MAPK9 – Mitogen-activated protein kinase, Gallus gallus [A0A3Q2UDZ8]

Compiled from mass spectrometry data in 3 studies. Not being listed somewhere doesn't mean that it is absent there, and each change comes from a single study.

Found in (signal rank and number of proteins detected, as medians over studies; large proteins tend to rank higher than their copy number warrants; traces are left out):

chondrogenic micromass culture  rank 2000 of 5900 (1 study)
midbrain  rank 2900 of 5800 (1 study)
DT40 cells  rank 3600 of 6100 (1 study)